# Mesocricetus auratus Abhd10 (Palmitoyl-protein thioesterase ABHD10 mitochondrial) [A0A1U7QAM6]

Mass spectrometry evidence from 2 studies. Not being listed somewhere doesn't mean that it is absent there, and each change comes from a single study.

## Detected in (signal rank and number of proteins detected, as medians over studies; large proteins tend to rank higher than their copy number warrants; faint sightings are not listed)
inferior colliculus [no. 1100 of 5000 (1 study)]
BHK-21 cells [no. 1800 of 7000 (1 study)]

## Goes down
hamster BHK-21 fibroblast cells; 4 °C cold exposure vs 37 °C: 1.4-fold (n=4)